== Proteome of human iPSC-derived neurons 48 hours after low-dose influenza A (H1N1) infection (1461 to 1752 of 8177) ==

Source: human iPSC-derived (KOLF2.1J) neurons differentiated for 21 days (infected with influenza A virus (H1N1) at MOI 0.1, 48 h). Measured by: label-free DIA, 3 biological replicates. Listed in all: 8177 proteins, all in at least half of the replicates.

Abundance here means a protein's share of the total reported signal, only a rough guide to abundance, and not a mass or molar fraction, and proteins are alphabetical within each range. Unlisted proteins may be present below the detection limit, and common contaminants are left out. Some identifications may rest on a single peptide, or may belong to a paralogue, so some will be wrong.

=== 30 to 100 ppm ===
{"gene name": "ABHD12", "accession": "Q8N2K0", "matched species": "Homo sapiens"}
{"gene name": "ABHD16A", "accession": "O95870", "matched species": "Homo sapiens"}
{"gene name": "ABR", "accession": "Q12979", "matched species": "Homo sapiens"}
{"gene name": "ACOT13", "accession": "Q9NPJ3", "matched species": "Homo sapiens"}
{"gene name": "ACP2", "accession": "P11117", "matched species": "Homo sapiens"}
{"gene name": "ACSL1", "accession": "P33121", "matched species": "Homo sapiens"}
{"gene name": "ACTL6A", "accession": "O96019", "matched species": "Homo sapiens"}
{"gene name": "ACTL6B", "accession": "O94805", "matched species": "Homo sapiens"}
{"gene name": "ACTR10", "accession": "Q9NZ32", "matched species": "Homo sapiens"}
{"gene name": "ACYP2", "accession": "P14621", "matched species": "Homo sapiens"}
{"gene name": "ADAM11", "accession": "O75078", "matched species": "Homo sapiens"}
{"gene name": "ADAR", "accession": "P55265", "matched species": "Homo sapiens"}
{"gene name": "ADO", "accession": "Q96SZ5", "matched species": "Homo sapiens"}
{"gene name": "AFAP1", "accession": "Q8N556", "matched species": "Homo sapiens"}
{"gene name": "AGPS", "accession": "O00116", "matched species": "Homo sapiens"}
{"gene name": "AIDA", "accession": "Q96BJ3", "matched species": "Homo sapiens"}
{"gene name": "AIMP1", "accession": "Q12904", "matched species": "Homo sapiens"}
{"gene name": "ALDH18A1", "accession": "P54886", "matched species": "Homo sapiens"}
{"gene name": "ALDH1B1", "accession": "P30837", "matched species": "Homo sapiens"}
{"gene name": "ALDH3A2", "accession": "P51648", "matched species": "Homo sapiens"}
{"gene name": "ALDH6A1", "accession": "Q02252", "matched species": "Homo sapiens"}
{"gene name": "ALDH9A1", "accession": "P49189", "matched species": "Homo sapiens"}
{"gene name": "AMPH", "accession": "P49418", "matched species": "Homo sapiens"}
{"gene name": "ANXA6", "accession": "P08133", "matched species": "Homo sapiens"}
{"gene name": "AP3S1", "accession": "Q92572", "matched species": "Homo sapiens"}
{"gene name": "APLP2", "accession": "Q06481", "matched species": "Homo sapiens"}
{"gene name": "APOO", "accession": "Q9BUR5", "matched species": "Homo sapiens"}
{"gene name": "APP", "accession": "P05067", "matched species": "Homo sapiens"}
{"gene name": "ARHGAP22", "accession": "Q7Z5H3", "matched species": "Homo sapiens"}
{"gene name": "ARMCX3", "accession": "Q9UH62", "matched species": "Homo sapiens"}
{"gene name": "ARRB1", "accession": "P49407", "matched species": "Homo sapiens"}
{"gene name": "ASS1", "accession": "P00966", "matched species": "Homo sapiens"}
{"gene name": "ATP1B2", "accession": "P14415", "matched species": "Homo sapiens"}
{"gene name": "BASP1", "accession": "P80723", "matched species": "Homo sapiens"}
{"gene name": "BCAT2", "accession": "O15382", "matched species": "Homo sapiens"}
{"gene name": "BCR", "accession": "P11274", "matched species": "Homo sapiens"}
{"gene name": "BPGM", "accession": "P07738", "matched species": "Homo sapiens"}
{"gene name": "BPNT1", "accession": "O95861", "matched species": "Homo sapiens"}
{"gene name": "BUD31", "accession": "P41223", "matched species": "Homo sapiens"}
{"gene name": "CACNA2D1", "accession": "P54289", "matched species": "Homo sapiens"}
{"gene name": "CADM2", "accession": "Q8N3J6", "matched species": "Homo sapiens"}
{"gene name": "CADM4", "accession": "Q8NFZ8", "matched species": "Homo sapiens"}
{"gene name": "CASTOR2", "accession": "A6NHX0", "matched species": "Homo sapiens"}
{"gene name": "CBX1", "accession": "P83916", "matched species": "Homo sapiens"}
{"gene name": "CCDC6", "accession": "Q16204", "matched species": "Homo sapiens"}
{"gene name": "CD276", "accession": "Q5ZPR3", "matched species": "Homo sapiens"}
{"gene name": "CDC42BPB", "accession": "Q9Y5S2", "matched species": "Homo sapiens"}
{"gene name": "CELF1", "accession": "Q92879", "matched species": "Homo sapiens"}
{"gene name": "CHD4", "accession": "Q14839", "matched species": "Homo sapiens"}
{"gene name": "CHMP2A", "accession": "O43633", "matched species": "Homo sapiens"}
{"gene name": "CHMP4C/CHMP4B", "accession": "Q96CF2", "matched species": "Homo sapiens"}
{"gene name": "CLPTM1", "accession": "O96005", "matched species": "Homo sapiens"}
{"gene name": "CNBP", "accession": "P62633", "matched species": "Homo sapiens"}
{"gene name": "CNIH4", "accession": "Q9P003", "matched species": "Homo sapiens"}
{"gene name": "CNTN2", "accession": "Q02246", "matched species": "Homo sapiens"}
{"gene name": "COPS7B", "accession": "Q9H9Q2", "matched species": "Homo sapiens"}
{"gene name": "CPSF7", "accession": "Q8N684", "matched species": "Homo sapiens"}
{"gene name": "CTBP2", "accession": "P56545", "matched species": "Homo sapiens"}
{"gene name": "CTNNBL1", "accession": "Q8WYA6", "matched species": "Homo sapiens"}
{"gene name": "CYB5B", "accession": "O43169", "matched species": "Homo sapiens"}
{"gene name": "DAAM1", "accession": "Q9Y4D1", "matched species": "Homo sapiens"}
{"gene name": "DCTN2", "accession": "Q13561", "matched species": "Homo sapiens"}
{"gene name": "DHX30", "accession": "Q7L2E3", "matched species": "Homo sapiens"}
{"gene name": "DIP2B", "accession": "Q9P265", "matched species": "Homo sapiens"}
{"gene name": "DIP2C", "accession": "Q9Y2E4", "matched species": "Homo sapiens"}
{"gene name": "DIRAS2", "accession": "Q96HU8", "matched species": "Homo sapiens"}
{"gene name": "DKC1", "accession": "O60832", "matched species": "Homo sapiens"}
{"gene name": "DLGAP4", "accession": "Q9Y2H0", "matched species": "Homo sapiens"}
{"gene name": "DMXL2", "accession": "Q8TDJ6", "matched species": "Homo sapiens"}
{"gene name": "DNAJA3", "accession": "Q96EY1", "matched species": "Homo sapiens"}
{"gene name": "DNAJB1", "accession": "P25685", "matched species": "Homo sapiens"}
{"gene name": "DNAJC11", "accession": "Q9NVH1", "matched species": "Homo sapiens"}
{"gene name": "DOLPP1", "accession": "Q86YN1", "matched species": "Homo sapiens"}
{"gene name": "DYNLT1", "accession": "P63172", "matched species": "Homo sapiens"}
{"gene name": "ECI1", "accession": "P42126", "matched species": "Homo sapiens"}
{"gene name": "EDC4", "accession": "Q6P2E9", "matched species": "Homo sapiens"}
{"gene name": "EEF1E1", "accession": "O43324", "matched species": "Homo sapiens"}
{"gene name": "EIF2B1", "accession": "Q14232", "matched species": "Homo sapiens"}
{"gene name": "EIF2B5", "accession": "Q13144", "matched species": "Homo sapiens"}
{"gene name": "EIF3I", "accession": "Q13347", "matched species": "Homo sapiens"}
{"gene name": "EIF3J", "accession": "O75822", "matched species": "Homo sapiens"}
{"gene name": "EIF3K", "accession": "Q9UBQ5", "matched species": "Homo sapiens"}
{"gene name": "EIF3M", "accession": "Q7L2H7", "matched species": "Homo sapiens"}
{"gene name": "EMC1", "accession": "Q8N766", "matched species": "Homo sapiens"}
{"gene name": "EPM2AIP1", "accession": "Q7L775", "matched species": "Homo sapiens"}
{"gene name": "ESYT1", "accession": "Q9BSJ8", "matched species": "Homo sapiens"}
{"gene name": "EXOC2", "accession": "Q96KP1", "matched species": "Homo sapiens"}
{"gene name": "EXOC3", "accession": "O60645", "matched species": "Homo sapiens"}
{"gene name": "FAM162A", "accession": "Q96A26", "matched species": "Homo sapiens"}
{"gene name": "FAM171A2", "accession": "A8MVW0", "matched species": "Homo sapiens"}
{"gene name": "FBXL20/FBXL2", "accession": "Q96IG2", "matched species": "Homo sapiens"}
{"gene name": "FGD4", "accession": "Q96M96", "matched species": "Homo sapiens"}
{"gene name": "FKBP1A", "accession": "P62942", "matched species": "Homo sapiens"}
{"gene name": "FKBP2", "accession": "P26885", "matched species": "Homo sapiens"}
{"gene name": "FLOT1", "accession": "O75955", "matched species": "Homo sapiens"}
{"gene name": "FLOT2", "accession": "Q14254", "matched species": "Homo sapiens"}
{"gene name": "FUBP1", "accession": "Q96AE4", "matched species": "Homo sapiens"}
{"gene name": "G3BP1", "accession": "Q13283", "matched species": "Homo sapiens"}
{"gene name": "GAMT", "accession": "Q14353", "matched species": "Homo sapiens"}
{"gene name": "GATD1", "accession": "Q8NB37", "matched species": "Homo sapiens"}
{"gene name": "GCN1", "accession": "Q92616", "matched species": "Homo sapiens"}
{"gene name": "GLB1", "accession": "P16278", "matched species": "Homo sapiens"}
{"gene name": "GLG1", "accession": "Q92896", "matched species": "Homo sapiens"}
{"gene name": "GPAA1", "accession": "O43292", "matched species": "Homo sapiens"}
{"gene name": "GRK3/GRK2", "accession": "P35626", "matched species": "Homo sapiens"}
{"gene name": "GSDME", "accession": "O60443", "matched species": "Homo sapiens"}
{"gene name": "HDAC6", "accession": "Q9UBN7", "matched species": "Homo sapiens"}
{"gene name": "HECTD4", "accession": "Q9Y4D8", "matched species": "Homo sapiens"}
{"gene name": "HGS", "accession": "O14964", "matched species": "Homo sapiens"}
{"gene name": "HMGA2", "accession": "P52926", "matched species": "Homo sapiens"}
{"gene name": "IDI1", "accession": "Q13907", "matched species": "Homo sapiens"}
{"gene name": "IFT27", "accession": "Q9BW83", "matched species": "Homo sapiens"}
{"gene name": "IGSF3", "accession": "O75054", "matched species": "Homo sapiens"}
{"gene name": "ISLR2", "accession": "Q6UXK2", "matched species": "Homo sapiens"}
{"gene name": "ISOC2", "accession": "Q96AB3", "matched species": "Homo sapiens"}
{"gene name": "IST1", "accession": "P53990", "matched species": "Homo sapiens"}
{"gene name": "ITFG1", "accession": "Q8TB96", "matched species": "Homo sapiens"}
{"gene name": "KATNAL1", "accession": "Q9BW62", "matched species": "Homo sapiens"}
{"gene name": "KCTD16/KCTD12", "accession": "Q68DU8", "matched species": "Homo sapiens"}
{"gene name": "KIF3A", "accession": "Q9Y496", "matched species": "Homo sapiens"}
{"gene name": "KLC2", "accession": "Q9H0B6", "matched species": "Homo sapiens"}
{"gene name": "KYAT3", "accession": "Q6YP21", "matched species": "Homo sapiens"}
{"gene name": "LAP3", "accession": "P28838", "matched species": "Homo sapiens"}
{"gene name": "LGALS3BP", "accession": "Q08380", "matched species": "Homo sapiens"}
{"gene name": "LIN7C", "accession": "Q9NUP9", "matched species": "Homo sapiens"}
{"gene name": "LRRC4B", "accession": "Q9NT99", "matched species": "Homo sapiens"}
{"gene name": "LSM3", "accession": "P62310", "matched species": "Homo sapiens"}
{"gene name": "LTA4H", "accession": "P09960", "matched species": "Homo sapiens"}
{"gene name": "MACF1", "accession": "Q9UPN3", "matched species": "Homo sapiens"}
{"gene name": "MAGED2", "accession": "Q9UNF1", "matched species": "Homo sapiens"}
{"gene name": "MAIP1", "accession": "Q8WWC4", "matched species": "Homo sapiens"}
{"gene name": "MAN2C1", "accession": "Q9NTJ4", "matched species": "Homo sapiens"}
{"gene name": "MAP7D1", "accession": "Q3KQU3", "matched species": "Homo sapiens"}
{"gene name": "MARK1", "accession": "Q9P0L2", "matched species": "Homo sapiens"}
{"gene name": "MAT2A", "accession": "P31153", "matched species": "Homo sapiens"}
{"gene name": "ME1", "accession": "P48163", "matched species": "Homo sapiens"}
{"gene name": "MFN2", "accession": "O95140", "matched species": "Homo sapiens"}
{"gene name": "MICAL1", "accession": "Q8TDZ2", "matched species": "Homo sapiens"}
{"gene name": "MINDY3", "accession": "Q9H8M7", "matched species": "Homo sapiens"}
{"gene name": "MMUT", "accession": "P22033", "matched species": "Homo sapiens"}
{"gene name": "MOGS", "accession": "Q13724", "matched species": "Homo sapiens"}
{"gene name": "MPC2", "accession": "O95563", "matched species": "Homo sapiens"}
{"gene name": "MPST", "accession": "P25325", "matched species": "Homo sapiens"}
{"gene name": "MRPL58", "accession": "Q14197", "matched species": "Homo sapiens"}
{"gene name": "MT-CO1", "accession": "P00395", "matched species": "Homo sapiens"}
{"gene name": "MTHFD1L", "accession": "Q6UB35", "matched species": "Homo sapiens"}
{"gene name": "NAE1", "accession": "Q13564", "matched species": "Homo sapiens"}
{"gene name": "NAV1", "accession": "Q8NEY1", "matched species": "Homo sapiens"}
{"gene name": "NAXD", "accession": "Q8IW45", "matched species": "Homo sapiens"}
{"gene name": "NBEA", "accession": "Q8NFP9", "matched species": "Homo sapiens"}
{"gene name": "NCBP1", "accession": "Q09161", "matched species": "Homo sapiens"}
{"gene name": "NCLN", "accession": "Q969V3", "matched species": "Homo sapiens"}
{"gene name": "NCOA5", "accession": "Q9HCD5", "matched species": "Homo sapiens"}
{"gene name": "NDUFA2", "accession": "O43678", "matched species": "Homo sapiens"}
{"gene name": "NDUFA8", "accession": "P51970", "matched species": "Homo sapiens"}
{"gene name": "NDUFAF3", "accession": "Q9BU61", "matched species": "Homo sapiens"}
{"gene name": "NDUFB3", "accession": "O43676", "matched species": "Homo sapiens"}
{"gene name": "NIF3L1", "accession": "Q9GZT8", "matched species": "Homo sapiens"}
{"gene name": "NLGN2", "accession": "Q8NFZ4", "matched species": "Homo sapiens"}
{"gene name": "NOMO3/NOMO2/NOMO1", "accession": "P69849", "matched species": "Homo sapiens"}
{"gene name": "NOP56", "accession": "O00567", "matched species": "Homo sapiens"}
{"gene name": "NOVA2", "accession": "Q9UNW9", "matched species": "Homo sapiens"}
{"gene name": "NPLOC4", "accession": "Q8TAT6", "matched species": "Homo sapiens"}
{"gene name": "NRP1", "accession": "O14786", "matched species": "Homo sapiens"}
{"gene name": "NTM", "accession": "Q9P121", "matched species": "Homo sapiens"}
{"gene name": "NUBP2", "accession": "Q9Y5Y2", "matched species": "Homo sapiens"}
{"gene name": "NUDCD3", "accession": "Q8IVD9", "matched species": "Homo sapiens"}
{"gene name": "NUDT16L1", "accession": "Q9BRJ7", "matched species": "Homo sapiens"}
{"gene name": "NUP210", "accession": "Q8TEM1", "matched species": "Homo sapiens"}
{"gene name": "ONECUT2/ONECUT3/ONECUT1", "accession": "O95948", "matched species": "Homo sapiens"}
{"gene name": "OSBP", "accession": "P22059", "matched species": "Homo sapiens"}
{"gene name": "PA", "accession": "P03433", "matched species": "Influenza A virus"}
{"gene name": "PACSIN2", "accession": "Q9UNF0", "matched species": "Homo sapiens"}
{"gene name": "PAK3", "accession": "O75914", "matched species": "Homo sapiens"}
{"gene name": "PB1", "accession": "P03431", "matched species": "Influenza A virus"}
{"gene name": "PCBP4", "accession": "P57723", "matched species": "Homo sapiens"}
{"gene name": "PCCB", "accession": "P05166", "matched species": "Homo sapiens"}
{"gene name": "PCYT2", "accession": "Q99447", "matched species": "Homo sapiens"}
{"gene name": "PDCD6", "accession": "O75340", "matched species": "Homo sapiens"}
{"gene name": "PGAM5", "accession": "Q96HS1", "matched species": "Homo sapiens"}
{"gene name": "PHF24", "accession": "Q9UPV7", "matched species": "Homo sapiens"}
{"gene name": "PKN1", "accession": "Q16512", "matched species": "Homo sapiens"}
{"gene name": "PLAA", "accession": "Q9Y263", "matched species": "Homo sapiens"}
{"gene name": "PLCB1", "accession": "Q9NQ66", "matched species": "Homo sapiens"}
{"gene name": "PLCH1", "accession": "Q4KWH8", "matched species": "Homo sapiens"}
{"gene name": "PLEC", "accession": "Q15149", "matched species": "Homo sapiens"}
{"gene name": "PPID", "accession": "Q08752", "matched species": "Homo sapiens"}
{"gene name": "PPIH", "accession": "O43447", "matched species": "Homo sapiens"}
{"gene name": "PPIL3", "accession": "Q9H2H8", "matched species": "Homo sapiens"}
{"gene name": "PPM1B", "accession": "O75688", "matched species": "Homo sapiens"}
{"gene name": "PPP2R5C", "accession": "Q13362", "matched species": "Homo sapiens"}
{"gene name": "PRKCA", "accession": "P17252", "matched species": "Homo sapiens"}
{"gene name": "PRKCB", "accession": "P05771", "matched species": "Homo sapiens"}
{"gene name": "PRKCI", "accession": "P41743", "matched species": "Homo sapiens"}
{"gene name": "PRPF38A", "accession": "Q8NAV1", "matched species": "Homo sapiens"}
{"gene name": "PTTG1IP", "accession": "P53801", "matched species": "Homo sapiens"}
{"gene name": "RAB11FIP2", "accession": "Q7L804", "matched species": "Homo sapiens"}
{"gene name": "RAB12", "accession": "Q6IQ22", "matched species": "Homo sapiens"}
{"gene name": "RAB22A/RAB31", "accession": "Q9UL26", "matched species": "Homo sapiens"}
{"gene name": "RAB39B", "accession": "Q96DA2", "matched species": "Homo sapiens"}
{"gene name": "RAB3GAP2", "accession": "Q9H2M9", "matched species": "Homo sapiens"}
{"gene name": "RABGGTA", "accession": "Q92696", "matched species": "Homo sapiens"}
{"gene name": "RABIF", "accession": "P47224", "matched species": "Homo sapiens"}
{"gene name": "RABL6", "accession": "Q3YEC7", "matched species": "Homo sapiens"}
{"gene name": "RAD23A/RAD23B", "accession": "P54725", "matched species": "Homo sapiens"}
{"gene name": "RALYL", "accession": "Q86SE5", "matched species": "Homo sapiens"}
{"gene name": "RAPH1", "accession": "Q70E73", "matched species": "Homo sapiens"}
{"gene name": "RBBP9", "accession": "O75884", "matched species": "Homo sapiens"}
{"gene name": "RBFOX2", "accession": "O43251", "matched species": "Homo sapiens"}
{"gene name": "RBM14", "accession": "Q96PK6", "matched species": "Homo sapiens"}
{"gene name": "RBM25", "accession": "P49756", "matched species": "Homo sapiens"}
{"gene name": "RCC1", "accession": "P18754", "matched species": "Homo sapiens"}
{"gene name": "RCN2", "accession": "Q14257", "matched species": "Homo sapiens"}
{"gene name": "RDX", "accession": "P35241", "matched species": "Homo sapiens"}
{"gene name": "RHBDD2", "accession": "Q6NTF9", "matched species": "Homo sapiens"}
{"gene name": "ROGDI", "accession": "Q9GZN7", "matched species": "Homo sapiens"}
{"gene name": "RPL29", "accession": "P47914", "matched species": "Homo sapiens"}
{"gene name": "RPL39P5/RPL39", "accession": "Q59GN2", "matched species": "Homo sapiens"}
{"gene name": "RRAS2", "accession": "P62070", "matched species": "Homo sapiens"}
{"gene name": "RSU1", "accession": "Q15404", "matched species": "Homo sapiens"}
{"gene name": "RTRAF", "accession": "Q9Y224", "matched species": "Homo sapiens"}
{"gene name": "SAE1", "accession": "Q9UBE0", "matched species": "Homo sapiens"}
{"gene name": "SCAF8", "accession": "Q9UPN6", "matched species": "Homo sapiens"}
{"gene name": "SCAMP1", "accession": "O15126", "matched species": "Homo sapiens"}
{"gene name": "SCD", "accession": "O00767", "matched species": "Homo sapiens"}
{"gene name": "SCD5", "accession": "Q86SK9", "matched species": "Homo sapiens"}
{"gene name": "SCN3B", "accession": "Q9NY72", "matched species": "Homo sapiens"}
{"gene name": "SCP2", "accession": "P22307", "matched species": "Homo sapiens"}
{"gene name": "SEC24A", "accession": "O95486", "matched species": "Homo sapiens"}
{"gene name": "SEPHS1", "accession": "P49903", "matched species": "Homo sapiens"}
{"gene name": "SERINC1", "accession": "Q9NRX5", "matched species": "Homo sapiens"}
{"gene name": "SF3A1", "accession": "Q15459", "matched species": "Homo sapiens"}
{"gene name": "SH3PXD2B", "accession": "A1X283", "matched species": "Homo sapiens"}
{"gene name": "SHOC2", "accession": "Q9UQ13", "matched species": "Homo sapiens"}
{"gene name": "SLC18A3", "accession": "Q16572", "matched species": "Homo sapiens"}
{"gene name": "SMARCA2/SMARCA4", "accession": "P51531", "matched species": "Homo sapiens"}
{"gene name": "SMARCA5/SMARCA1", "accession": "O60264", "matched species": "Homo sapiens"}
{"gene name": "SMN1", "accession": "Q16637", "matched species": "Homo sapiens"}
{"gene name": "SMU1", "accession": "Q2TAY7", "matched species": "Homo sapiens"}
{"gene name": "SNRPF", "accession": "P62306", "matched species": "Homo sapiens"}
{"gene name": "SNX3", "accession": "O60493", "matched species": "Homo sapiens"}
{"gene name": "SPCS3", "accession": "P61009", "matched species": "Homo sapiens"}
{"gene name": "SRGAP2/SRGAP2C", "accession": "O75044", "matched species": "Homo sapiens"}
{"gene name": "SRRT", "accession": "Q9BXP5", "matched species": "Homo sapiens"}
{"gene name": "SRSF5", "accession": "Q13243", "matched species": "Homo sapiens"}
{"gene name": "SSR1", "accession": "P43307", "matched species": "Homo sapiens"}
{"gene name": "SYNE1", "accession": "Q8NF91", "matched species": "Homo sapiens"}
{"gene name": "TBC1D10B", "accession": "Q4KMP7", "matched species": "Homo sapiens"}
{"gene name": "TBCD", "accession": "Q9BTW9", "matched species": "Homo sapiens"}
{"gene name": "TFRC", "accession": "P02786", "matched species": "Homo sapiens"}
{"gene name": "TLN2", "accession": "Q9Y4G6", "matched species": "Homo sapiens"}
{"gene name": "TM7SF2", "accession": "O76062", "matched species": "Homo sapiens"}
{"gene name": "TM9SF2", "accession": "Q99805", "matched species": "Homo sapiens"}
{"gene name": "TMED7", "accession": "Q9Y3B3", "matched species": "Homo sapiens"}
{"gene name": "TMEM132A", "accession": "Q24JP5", "matched species": "Homo sapiens"}
{"gene name": "TMEM14C", "accession": "Q9P0S9", "matched species": "Homo sapiens"}
{"gene name": "TMEM65", "accession": "Q6PI78", "matched species": "Homo sapiens"}
{"gene name": "TMX1", "accession": "Q9H3N1", "matched species": "Homo sapiens"}
{"gene name": "TNKS1BP1", "accession": "Q9C0C2", "matched species": "Homo sapiens"}
{"gene name": "TOP1", "accession": "P11387", "matched species": "Homo sapiens"}
{"gene name": "TP53I11", "accession": "O14683", "matched species": "Homo sapiens"}
{"gene name": "TPD52", "accession": "P55327", "matched species": "Homo sapiens"}
{"gene name": "TPD52L2", "accession": "O43399", "matched species": "Homo sapiens"}
{"gene name": "TPM3", "accession": "P06753", "matched species": "Homo sapiens"}
{"gene name": "TPP2", "accession": "P29144", "matched species": "Homo sapiens"}
{"gene name": "TPPP", "accession": "O94811", "matched species": "Homo sapiens"}
{"gene name": "TPPP3", "accession": "Q9BW30", "matched species": "Homo sapiens"}
{"gene name": "TPT1", "accession": "Q56UQ5", "matched species": "Homo sapiens"}
{"gene name": "TRA2A", "accession": "Q13595", "matched species": "Homo sapiens"}
{"gene name": "TSFM", "accession": "P43897", "matched species": "Homo sapiens"}
{"gene name": "TSG101", "accession": "Q99816", "matched species": "Homo sapiens"}
{"gene name": "TTLL12", "accession": "Q14166", "matched species": "Homo sapiens"}
{"gene name": "TUSC3", "accession": "Q13454", "matched species": "Homo sapiens"}
{"gene name": "UBA3", "accession": "Q8TBC4", "matched species": "Homo sapiens"}
{"gene name": "UBASH3B", "accession": "Q8TF42", "matched species": "Homo sapiens"}
{"gene name": "UBE2D4/UBE2D1", "accession": "Q9Y2X8", "matched species": "Homo sapiens"}
{"gene name": "UBE2E2", "accession": "Q96LR5", "matched species": "Homo sapiens"}
{"gene name": "UBE2Z", "accession": "Q9H832", "matched species": "Homo sapiens"}
{"gene name": "UBE3A", "accession": "Q05086", "matched species": "Homo sapiens"}
{"gene name": "UBR4", "accession": "Q5T4S7", "matched species": "Homo sapiens"}
{"gene name": "UFM1", "accession": "P61960", "matched species": "Homo sapiens"}
{"gene name": "USP24", "accession": "Q9UPU5", "matched species": "Homo sapiens"}
{"gene name": "VAMP2", "accession": "P63027", "matched species": "Homo sapiens"}
{"gene name": "VCPIP1", "accession": "Q96JH7", "matched species": "Homo sapiens"}
{"gene name": "VPS18", "accession": "Q9P253", "matched species": "Homo sapiens"}
{"gene name": "VPS45", "accession": "Q9NRW7", "matched species": "Homo sapiens"}
{"gene name": "WASF1", "accession": "Q92558", "matched species": "Homo sapiens"}
{"gene name": "XPO7", "accession": "Q9UIA9", "matched species": "Homo sapiens"}
{"gene name": "XPOT", "accession": "O43592", "matched species": "Homo sapiens"}
{"gene name": "ZCCHC3", "accession": "Q9NUD5", "matched species": "Homo sapiens"}
{"gene name": "ZMPSTE24", "accession": "O75844", "matched species": "Homo sapiens"}
{"gene name": "ZNF512", "accession": "Q96ME7", "matched species": "Homo sapiens"}